Title: Sus scrofa ATP5F1E (Uncharacterized protein) [K7GS22]

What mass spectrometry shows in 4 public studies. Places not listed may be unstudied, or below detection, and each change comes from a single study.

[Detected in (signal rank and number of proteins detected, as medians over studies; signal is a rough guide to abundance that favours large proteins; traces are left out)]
proximal colon; #330 of 3500 (1 study)
cecum; #490 of 3500 (1 study)
distal colon; #500 of 3200 (1 study)
ileum; #560 of 3300 (1 study)
pancreatic ductal organoids; #990 of 8300 (1 study)
duodenum; #790 of 3500 (1 study)
kidney; #860 of 3300 (1 study)
jejunum; #990 of 3500 (1 study)
pancreas; #1400 of 6900 (1 study)
stomach pylorus; #1200 of 3000 (1 study)
stomach fundus; #1500 of 2400 (1 study)